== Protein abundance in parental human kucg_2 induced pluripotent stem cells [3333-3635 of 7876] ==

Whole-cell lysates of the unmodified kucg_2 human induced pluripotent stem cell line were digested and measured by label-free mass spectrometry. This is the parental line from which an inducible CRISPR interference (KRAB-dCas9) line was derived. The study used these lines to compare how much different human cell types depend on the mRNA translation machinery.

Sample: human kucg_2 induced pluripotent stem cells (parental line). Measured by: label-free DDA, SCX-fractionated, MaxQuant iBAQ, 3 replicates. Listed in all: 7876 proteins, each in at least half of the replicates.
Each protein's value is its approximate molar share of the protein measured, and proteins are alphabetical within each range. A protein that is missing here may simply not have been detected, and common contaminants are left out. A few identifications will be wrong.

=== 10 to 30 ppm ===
ABCF3 (ATP-binding cassette sub-family F member 3); ACOT1/ACOT2 (Acyl-coenzyme A thioesterase 1); ACOT8 (Acyl-coenzyme A thioesterase 8); ACTR10 (Actin-related protein 10); ACY1 (Aminoacylase-1); AGTRAP (Type-1 angiotensin II receptor-associated protein); AHCTF1 (Protein ELYS); AKAP17A (A-kinase anchor protein 17A); ALCAM (CD166 antigen); ALG11 (GDP-Man:Man(3)GlcNAc(2)-PP-Dol alpha-1,2-mannosyltransferase); ALG5 (Dolichyl-phosphate beta-glucosyltransferase); ANK3 (Ankyrin-3); ANKFY1 (Rabankyrin-5); ANLN (Anillin); ANO10 (Anoctamin-10); ANXA1 (Annexin A1); AQR (RNA helicase aquarius); ARID2 (AT-rich interactive domain-containing protein 2); ARPIN (Arpin); ASAH1 (Acid ceramidase); ASPSCR1 (Tether containing UBX domain for GLUT4); ATF1 (Cyclic AMP-dependent transcription factor ATF-1); ATF7IP (Activating transcription factor 7-interacting protein 1); ATG5 (Autophagy protein 5); ATPAF2 (ATP synthase mitochondrial F1 complex assembly factor 2); AUP1 (Lipid droplet-regulating VLDL assembly factor AUP1); AURKA (Aurora kinase A); BCL2L13 (Bcl-2-like protein 13); BET1L (BET1-like protein).
BRD2 (Bromodomain-containing protein 2); C5orf22 (UPF0489 protein C5orf22); CAMK2D (Calcium/calmodulin-dependent protein kinase type II subunit delta); CAMKK1 (Calcium/calmodulin-dependent protein kinase kinase 1); CARMIL1 (F-actin-uncapping protein LRRC16A); CASK (Peripheral plasma membrane protein CASK); CAV1 (Caveolin-1); CBLL1 (E3 ubiquitin-protein ligase Hakai); CC2D1A (Coiled-coil and C2 domain-containing protein 1A); CCDC137 (Coiled-coil domain-containing protein 137); CCNA2 (Cyclin-A2); CCZ1B/CCZ1 (Vacuolar fusion protein CCZ1 homolog B); CD46 (Membrane cofactor protein); CDC40 (Pre-mRNA-processing factor 17); CDK4 (Cyclin-dependent kinase 4); CDK7 (Cyclin-dependent kinase 7); CHCHD1 (Small ribosomal subunit protein mS37); CHD1L (Chromodomain-helicase-DNA-binding protein 1-like); CKAP2 (Cytoskeleton-associated protein 2); CMTR1 (Cap-specific mRNA (nucleoside-2'-O-)-methyltransferase 1); COL17A1 (Collagen alpha-1(XVII) chain); COMMD3-BMI1 (Polycomb complex protein BMI-1); COQ5 (2-methoxy-6-polyprenyl-1,4-benzoquinol methylase, mitochondrial); CRLF3 (Cytokine receptor-like factor 3); CSK (Tyrosine-protein kinase CSK); CTDSPL2 (CTD small phosphatase-like protein 2); CTH (Cystathionine gamma-lyase); CTR9 (RNA polymerase-associated protein CTR9 homolog); CTSB (Cathepsin B).
CWF19L1 (CWF19-like protein 1); CYBA (Cytochrome b-245 light chain); CYSTM1 (Cysteine-rich and transmembrane domain-containing protein 1); DBR1 (Lariat debranching enzyme); DCAKD (Dephospho-CoA kinase domain-containing protein); DCTN3 (Dynactin subunit 3); DCTN4 (Dynactin subunit 4); DCTN6 (Dynactin subunit 6); DDX19B (ATP-dependent RNA helicase DDX19B); DDX3Y (ATP-dependent RNA helicase DDX3Y); DDX49 (Probable ATP-dependent RNA helicase DDX49); DERA (Deoxyribose-phosphate aldolase); DHX16 (Pre-mRNA-splicing factor ATP-dependent RNA helicase DHX16); DLG1 (Disks large homolog 1); DNAJB5 (DnaJ homolog subfamily B member 5); DNAJC21 (DnaJ homolog subfamily C member 21); DOLPP1 (Dolichyldiphosphatase 1); DPAGT1 (UDP-N-acetylglucosamine--dolichyl-phosphate N-acetylglucosaminephosphotransferase); DPYSL4 (Dihydropyrimidinase-related protein 4); DSCC1 (Sister chromatid cohesion protein DCC1); EEA1 (Early endosome antigen 1); ELOA (Elongin-A); ELOVL1 (Very long chain fatty acid elongase 1); EMP3 (Epithelial membrane protein 3); EPS15L1 (Epidermal growth factor receptor substrate 15-like 1); ERAL1 (GTPase Era, mitochondrial); ERCC6L (DNA excision repair protein ERCC-6-like); ERI1 (3'-5' exoribonuclease 1); ERI3 (ERI1 exoribonuclease 3).
ETHE1 (Persulfide dioxygenase ETHE1, mitochondrial); EXD2 (Exonuclease 3'-5' domain-containing protein 2); EXOC5 (Exocyst complex component 5); EYA3 (Protein phosphatase EYA3); FAH (Fumarylacetoacetase); FAM133B/FAM133A (Protein FAM133B); FAM32A (Protein FAM32A); FBXO30 (F-box only protein 30); FKBP11 (Peptidyl-prolyl cis-trans isomerase FKBP11); FLVCR1 (Choline/ethanolamine transporter FLVCR1); FNTB (Protein farnesyltransferase subunit beta); FSD1 (Fibronectin type III and SPRY domain-containing protein 1); GAP43 (Neuromodulin); GAPVD1 (GTPase-activating protein and VPS9 domain-containing protein 1); GATAD2B (Transcriptional repressor p66-beta); GATM (Glycine amidinotransferase, mitochondrial); GBE1 (1,4-alpha-glucan-branching enzyme); GDPGP1 (GDP-D-glucose phosphorylase 1); GEMIN8 (Gem-associated protein 8); GLMP (Glycosylated lysosomal membrane protein); GLTP (Glycolipid transfer protein); GMEB1 (Glucocorticoid modulatory element-binding protein 1); GOLGA7 (Golgin subfamily A member 7); GOLPH3L (Golgi phosphoprotein 3-like); GPKOW (G-patch domain and KOW motifs-containing protein); GPN3 (GPN-loop GTPase 3); GRK2 (Beta-adrenergic receptor kinase 1); GSK3A (Glycogen synthase kinase-3 alpha); GYS1 (Glycogen [starch] synthase, muscle).
HARS2 (Histidine--tRNA ligase, mitochondrial); HDAC1 (Histone deacetylase 1); HECTD1 (E3 ubiquitin-protein ligase HECTD1); HEXIM1 (Protein HEXIM1); HINT2 (Adenosine 5'-monophosphoramidase HINT2); HLA-A (HLA class I histocompatibility antigen, A alpha chain); HMMR (Hyaluronan mediated motility receptor); HSD17B11 (Estradiol 17-beta-dehydrogenase 11); HSDL2 (Hydroxysteroid dehydrogenase-like protein 2); ID3 (DNA-binding protein inhibitor ID-3); IKBIP (Inhibitor of nuclear factor kappa-B kinase-interacting protein); IPO8 (Importin-8); ISCA1 (Iron-sulfur cluster assembly 1 homolog, mitochondrial); ISCA2 (Iron-sulfur cluster assembly 2 homolog, mitochondrial); ISG20L2 (Interferon-stimulated 20 kDa exonuclease-like 2); KDSR (3-ketodihydrosphingosine reductase); KEAP1 (Kelch-like ECH-associated protein 1); KIN (DNA/RNA-binding protein KIN17); KRI1 (Protein KRI1 homolog); LAMA1 (Laminin subunit alpha-1); LAPTM4B (Lysosomal-associated transmembrane protein 4B); LCLAT1 (Lysocardiolipin acyltransferase 1); LDAH (Lipid droplet-associated hydrolase); LDB1 (LIM domain-binding protein 1); LEMD3 (Inner nuclear membrane protein Man1); LZTFL1 (Leucine zipper transcription factor-like protein 1); MACROH2A2 (Core histone macro-H2A.2); MAN1A1 (Mannosyl-oligosaccharide 1,2-alpha-mannosidase IA); MAP7D1 (MAP7 domain-containing protein 1).
MARCHF5 (E3 ubiquitin-protein ligase MARCHF5); MAVS (Mitochondrial antiviral-signaling protein); MCAT (Malonyl-CoA-acyl carrier protein transacylase, mitochondrial); MCL1 (Induced myeloid leukemia cell differentiation protein Mcl-1); MEA1 (Male-enhanced antigen 1); MED11 (Mediator of RNA polymerase II transcription subunit 11); MED15 (Mediator of RNA polymerase II transcription subunit 15); METTL1 (tRNA (guanine-N(7)-)-methyltransferase); MGST2 (Microsomal glutathione S-transferase 2); MIA3 (Transport and Golgi organization protein 1 homolog); MID1 (E3 ubiquitin-protein ligase Midline-1); MMAB (Corrinoid adenosyltransferase MMAB); MMP14 (Matrix metalloproteinase-14); MMUT (Methylmalonyl-CoA mutase, mitochondrial); MPHOSPH6 (M-phase phosphoprotein 6); MPI (Mannose-6-phosphate isomerase); MRPL2 (Large ribosomal subunit protein uL2m); MRPL33 (Large ribosomal subunit protein bL33m); MRPL40 (Large ribosomal subunit protein mL40); MRPL46 (Large ribosomal subunit protein mL46); MRPL52 (Large ribosomal subunit protein mL52); MT-CO3 (Cytochrome c oxidase subunit 3); MTERF3 (Transcription termination factor 3, mitochondrial); MTHFS (5-formyltetrahydrofolate cyclo-ligase); MTPAP (Poly(A) RNA polymerase, mitochondrial); MVB12A (Multivesicular body subunit 12A); MYO1E (Unconventional myosin-Ie); MYOF (Myoferlin); NAPRT (Nicotinate phosphoribosyltransferase).
NCK1 (SH2/SH3 adapter protein NCK1); NDRG2 (Protein NDRG2); NDUFA3 (NADH dehydrogenase [ubiquinone] 1 alpha subcomplex subunit 3); NENF (Neudesin); NFS1 (Cysteine desulfurase); NLGN4X (Neuroligin-4, X-linked); NRM (Nurim); NSUN4 (5-cytosine rRNA methyltransferase NSUN4); NUDT4 (Diphosphoinositol polyphosphate phosphohydrolase 2); NUF2 (Kinetochore protein Nuf2); NUSAP1 (Nucleolar and spindle-associated protein 1); OIP5 (Protein Mis18-beta); OPA3 (Optic atrophy 3 protein); OSBPL11 (Oxysterol-binding protein-related protein 11); OTULIN (Ubiquitin thioesterase otulin); PALM2AKAP2 (PALM2-AKAP2 fusion protein); PAPSS2 (Bifunctional 3'-phosphoadenosine 5'-phosphosulfate synthase 2); PBX1 (Pre-B-cell leukemia transcription factor 1); PCCA (Propionyl-CoA carboxylase alpha chain, mitochondrial); PCDHGA5 (Protocadherin gamma-A5); PCLAF (PCNA-associated factor); PCYT1A (Choline-phosphate cytidylyltransferase A); PCYT2 (Ethanolamine-phosphate cytidylyltransferase); PDCD2 (Programmed cell death protein 2); PDCL (Phosducin-like protein); PDK3 ([Pyruvate dehydrogenase (acetyl-transferring)] kinase isozyme 3, mitochondrial); PDXP (Chronophin); PIGS (GPI-anchor transamidase component PIGS); PIGU (GPI-anchor transamidase component PIGU).
PIP4K2A (Phosphatidylinositol 5-phosphate 4-kinase type-2 alpha); PIP4K2B (Phosphatidylinositol 5-phosphate 4-kinase type-2 beta); PIP5K1A (Phosphatidylinositol 4-phosphate 5-kinase type-1 alpha); PIR (Pirin); PLOD1 (Procollagen-lysine,2-oxoglutarate 5-dioxygenase 1); PMF1 (Polyamine-modulated factor 1); PML (Protein PML); POLA2 (DNA polymerase alpha subunit B); POLB (DNA polymerase beta); POLR3A (DNA-directed RNA polymerase III subunit RPC1); POLR3F (DNA-directed RNA polymerase III subunit RPC6); PPIE (Peptidyl-prolyl cis-trans isomerase E); PPP2R5C (Serine/threonine-protein phosphatase 2A 56 kDa regulatory subunit gamma isoform); PREPL (Prolyl endopeptidase-like); PTER (N-acetyltaurine hydrolase); PTGIS (Prostacyclin synthase); PTGR2 (Prostaglandin reductase 2); PURA (Transcriptional activator protein Pur-alpha); QRSL1 (Glutamyl-tRNA(Gln) amidotransferase subunit A, mitochondrial); RAB3A (Ras-related protein Rab-3A); RAC3 (Ras-related C3 botulinum toxin substrate 3); RAI14 (Ankycorbin); RARRES2 (Retinoic acid receptor responder protein 2); RBM15 (RNA-binding protein 15); RBM7 (RNA-binding protein 7); RCC1L (RCC1-like G exchanging factor-like protein); REPS1 (RalBP1-associated Eps domain-containing protein 1); RFK (Riboflavin kinase); RNF40 (E3 ubiquitin-protein ligase BRE1B).
RNF7 (RING-box protein 2); ROCK2 (Rho-associated protein kinase 2); RPS19BP1 (Active regulator of SIRT1); RSL24D1 (Probable ribosome biogenesis protein RLP24); RTKN (Rhotekin); SCRIB (Protein scribble homolog); SCYL1 (N-terminal kinase-like protein); SCYL2 (SCY1-like protein 2); SDR39U1 (Epimerase family protein SDR39U1); SEC24B (Protein transport protein Sec24B); SERPINB1 (Leukocyte elastase inhibitor); SGPL1 (Sphingosine-1-phosphate lyase 1); SKA1 (SKA complex subunit 1); SLC44A2 (Choline transporter-like protein 2); SLC6A6 (Sodium- and chloride-dependent taurine transporter); SNAP29 (Synaptosomal-associated protein 29); SNAPIN (SNARE-associated protein Snapin); SRA1 (Steroid receptor RNA activator 1); SRPK2 (SRSF protein kinase 2); SS18 (Protein SSXT); STAT2 (Signal transducer and activator of transcription 2); STEEP1 (STING ER exit protein); STK4 (Serine/threonine-protein kinase 4); STX18 (Syntaxin-18); STX8 (Syntaxin-8); STXBP2 (Syntaxin-binding protein 2); SUDS3 (Sin3 histone deacetylase corepressor complex component SDS3); SURF2 (Surfeit locus protein 2); TACO1 (Translational activator of cytochrome c oxidase 1).
TAF10 (Transcription initiation factor TFIID subunit 10); TAF9B (Transcription initiation factor TFIID subunit 9B); TBC1D17 (TBC1 domain family member 17); TDRKH (Tudor and KH domain-containing protein); TERF1 (Telomeric repeat-binding factor 1); TFIP11 (Tuftelin-interacting protein 11); TKFC (Triokinase/FMN cyclase); TMEM147 (BOS complex subunit TMEM147); TMEM161A (Transmembrane protein 161A); TMEM87A (Transmembrane protein 87A); TMTC3 (Protein O-mannosyl-transferase TMTC3); TNFAIP8 (Tumor necrosis factor alpha-induced protein 8); TNPO2 (Transportin-2); TOE1 (Target of EGR1 protein 1); TOLLIP (Toll-interacting protein); TOR1A (Torsin-1A); TRAFD1 (TRAF-type zinc finger domain-containing protein 1); TRIM27 (Zinc finger protein RFP); TRMT1L (tRNA (guanine(27)-N(2))-dimethyltransferase); TRMT5 (tRNA (guanine(37)-N(1))-methyltransferase); TRMT61A (tRNA (adenine(58)-N(1))-methyltransferase catalytic subunit TRMT61A); TRNAU1AP (tRNA selenocysteine 1-associated protein 1); TSC22D2 (TSC22 domain family protein 2); TTI1 (TELO2-interacting protein 1 homolog); UAP1 (UDP-N-acetylhexosamine pyrophosphorylase); UBAC1 (Ubiquitin-associated domain-containing protein 1); UBR5 (E3 ubiquitin-protein ligase UBR5); UFL1 (E3 UFM1-protein ligase 1); USF1 (Upstream stimulatory factor 1).
VIRMA (Protein virilizer homolog); VMA12 (Vacuolar ATPase assembly protein VMA12); WDR70 (WD repeat-containing protein 70); WFDC2 (WAP four-disulfide core domain protein 2); WNK1 (Serine/threonine-protein kinase WNK1); YEATS4 (YEATS domain-containing protein 4); YRDC (Threonylcarbamoyl-AMP synthase); ZFPL1 (Zinc finger protein-like 1); ZMYM3 (Zinc finger MYM-type protein 3); ZNF330 (Zinc finger protein 330); ZNF346 (Zinc finger protein 346); ZNF462 (Zinc finger protein 462); ZNF557 (Zinc finger protein 557).